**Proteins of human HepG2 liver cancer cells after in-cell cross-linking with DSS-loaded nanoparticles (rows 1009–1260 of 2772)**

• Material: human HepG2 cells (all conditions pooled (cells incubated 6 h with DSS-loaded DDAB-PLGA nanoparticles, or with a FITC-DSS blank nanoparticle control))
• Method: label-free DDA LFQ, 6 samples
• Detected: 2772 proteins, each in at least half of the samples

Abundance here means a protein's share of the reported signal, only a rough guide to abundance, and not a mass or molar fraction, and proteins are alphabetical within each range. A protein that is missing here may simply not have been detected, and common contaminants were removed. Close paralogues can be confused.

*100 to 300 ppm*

• AFAP1
• ARPC4
• ATP1B1
• ATP5ME
• CARS2
• CDC5L
• CDKN2A/CDKN2B
• CLTB
• CNBP
• CRTAP
• DAZAP1
• DDX56
• DDX60
• DECR1
• DNAJA2
• EDF1
• EEF1E1
• EIF3G
• ERMP1
• FAM98B
• FARSA
• FKBP8
• FXR1
• GDA
• HCFC1
• HDAC1
• ILVBL
• IPO4
• ITGA5
• ITGAV
• KDM1A
• LANCL1
• MTREX
• NAPA
• NCSTN
• NDUFV1
• NIFK
• NUP133
• NUP160
• NUP214
• PALLD
• PCMT1
• PFKM
• PGAM5
• PGRMC1
• PMPCB
• PNPLA6
• PSMD4
• RAB21
• RBBP4
• REEP5
• RNPEP
• RRS1
• SAE1
• SCAMP3
• SEC61G
• SF3A2
• SLC2A14/SLC2A3
• SLC30A1
• SQSTM1
• SRP68
• SUCLG2
• THOC2
• TSR1
• TXNDC12
• UBAP2L
• UBR4
• WDR3
• ZNF326

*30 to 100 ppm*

• ABCD3
• ACOT13
• ACSF2
• ACSL4
• ANLN
• ANP32E
• ANXA4
• API5
• APOL2
• ARL8B
• ATP5MK
• ATP5PF
• BMS1
• BUB1B
• CAPN2
• CD276
• CERS2
• CHCHD2/CHCHD2P9
• CHERP
• CHTOP
• CISD1
• CLPTM1L
• COPE
• COPS3
• COX6C
• COX7A2
• CPNE1
• CTSZ
• CYFIP1
• DCTN1
• DCXR
• DDX42
• DIAPH1
• DNAJB1
• DNAJB11
• DNM2
• DNMT1
• ECE1
• EDC4
• EEA1
• EIF2B2
• EIF4H
• EIF5B
• EMG1
• ERLIN2
• EWSR1
• EXOSC10
• EXOSC4
• FBLN1
• FDPS
• FGF2
• GOLPH3
• GPX1
• GSTK1
• GSTO1
• HACD3
• HEXB
• HINT2
• HMOX2
• IDH3B
• IGF2BP3
• ITGA3
• ITGB6
• KDSR
• KPNA4
• LPCAT3
• LRRC47
• MAGT1
• MAOB
• MAT2B
• MCMBP
• ME2
• MESD
• MISP
• MMS19
• MTCH1
• MTHFD1L
• MTHFD2
• MYH14
• MYO1B
• NADK2
• NAMPT
• NCAPD2
• NDRG1
• NDUFA9
• NDUFAB1
• NDUFB10
• NDUFS5
• NDUFS8
• NHP2
• NIPSNAP1
• NKRF
• NMT1
• NOC3L
• NOL6
• NOP16
• NPC1
• NPEPPS
• NUCB1
• OPA1
• PAIP1
• PDLIM1
• PDS5B
• PGM1
• PHF5A
• PIGS
• PIGT
• PLSCR1
• POLR2B
• PPP1CA
• PPP2R2A
• PRPF4
• PRPF40A
• PSMB7
• PSME2
• PXDN
• PYCR2
• PYGL
• RAB10
• RAB1B
• RACGAP1
• RAVER1
• RBFOX2/RBFOX1
• RBM25
• RDH11
• RFC2
• RNPS1
• RPF2
• RRP1
• RRP9
• SAP18
• SARS1
• SART3
• SCFD1
• SDCBP
• SDHC
• SEC16A
• SF1
• SF3B5
• SLC25A4
• SLC27A2
• SLC2A1
• SMARCC2
• SNRNP40
• SRM
• SRRM1
• SRSF5
• STAT3
• SUMO2/SUMO4
• SUPT5H
• TAPBP
• TBCA
• TBL2
• TGM2
• TIA1
• TIMM50
• TM9SF2
• TMEM214
• TMX3
• TPT1
• TRA2A
• TRIP6
• TRMT10C
• TSFM
• TUBG1/TUBG2
• UBA2
• UBE2N/UBE2NL
• UCHL5
• UPF1
• UQCR10
• UQCRB
• USP14
• USP39
• UTP18
• VAMP3
• VAPB
• VASP
• WDR18
• WDR36
• WDR5
• YARS2
• ZC3H14
• ZFR